**Arabidopsis thaliana SR (Serine racemase)**

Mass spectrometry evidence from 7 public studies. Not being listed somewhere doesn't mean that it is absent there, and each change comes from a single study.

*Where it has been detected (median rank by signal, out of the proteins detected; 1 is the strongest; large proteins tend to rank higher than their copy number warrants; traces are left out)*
  seed [no. 3000 of 7800 (1 study)]
  seedling [no. 2800 of 6000 (2 studies, 2300 to 3200)]
  shoot [no. 3600 of 6100 (2 studies, 3100 to 4100)]
  whole plant [no. 5700 of 10000 (1 study)]
  root [no. 5000 of 7300 (2 studies, 4600 to 5500)]

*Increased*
  carbon starvation vs control with carbon, in atg8 nine-gene mutant [Arabidopsis thaliana plants]: 2.5-fold (n=4)